# High-fat versus low-fat diet: negative-mode plasma metabolites in wild-type mice

Wild-type mice were fed a high-fat diet (60% of calories from fat) or a matched low-fat diet (6% fat) for eight weeks starting at weaning age, after which plasma was collected by cardiac puncture. Metabolites were measured by reversed-phase LC-MS in negative ion mode.

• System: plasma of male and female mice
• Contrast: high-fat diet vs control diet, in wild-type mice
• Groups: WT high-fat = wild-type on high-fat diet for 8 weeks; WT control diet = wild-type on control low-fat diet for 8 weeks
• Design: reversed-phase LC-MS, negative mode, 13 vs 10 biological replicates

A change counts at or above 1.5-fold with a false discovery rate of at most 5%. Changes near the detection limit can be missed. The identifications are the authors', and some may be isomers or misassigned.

Of 94 compounds tested, 3 were higher and 4 lower in “WT high-fat” than in “WT control diet”.

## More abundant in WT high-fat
Metabolite	Fold	Consistent replicates	q
CAR 20:4	3.5×	13/13	6e-12
2-Phosphoglyceric acid or 3-Phosphoglyceric acid	2.1×	13/13	0.002
Phosphoenolpyruvic acid	1.6×	12/13	0.02

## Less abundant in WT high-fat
Compound	Fold	Consistent replicates	q
Biliverdin	2.2×	13/13	0.0004
FA 16:1	2.1×	13/13	2e-09
4-Acetamidobutanoic acid	2×	13/13	0.001
Myristic acid	1.6×	13/13	4e-05

Arachidonoyl-carnitine, a long-chain acylcarnitine formed when fatty acids are routed to mitochondria, rises 3.5-fold on the high-fat diet. Palmitoleic and myristic acids, fatty acids largely made by de novo lipogenesis, fall, consistent with reduced endogenous fat synthesis when dietary fat is abundant. Increased phosphoenolpyruvate and 2-/3-phosphoglycerate may partly reflect release from blood cells during sample handling.